## TGGT1_313860 (regulator of chromosome condensation (RCC1) repeat-containing protein), Toxoplasma gondii [transcript=TGGT1_313860-t26_1]

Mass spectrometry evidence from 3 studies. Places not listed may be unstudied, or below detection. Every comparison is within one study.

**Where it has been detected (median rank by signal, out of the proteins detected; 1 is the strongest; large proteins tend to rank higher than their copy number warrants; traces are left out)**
- tachyzoites: #1400 of 4800 (2 studies, 1300 to 1500)
- cultured cells: #1700 of 2600 (1 study)

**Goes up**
- iron depletion (deferoxamine) vs control — Toxoplasma gondii GT1 tachyzoites purified from infected human foreskin fibroblast cultures — 1.5× (n=3)